**SPH 17:0;O2**

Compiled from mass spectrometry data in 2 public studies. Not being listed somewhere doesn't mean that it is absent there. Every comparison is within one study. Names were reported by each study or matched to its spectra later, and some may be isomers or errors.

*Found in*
  CD8+ T cells (Mus musculus) — 1 study
  small intestine lumen (microbial community with Homo sapiens) — 1 study
  stool (microbial community with Homo sapiens) — 1 study

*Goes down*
  phosphoethanolamine (3 days) vs control medium, in activated OT-I CD8+ T cells from mice expanded in culture: 1.6-fold (n=5)
  phosphoethanolamine (5 days) vs control medium, in activated OT-I CD8+ T cells from mice expanded in culture: 1.6-fold (n=5)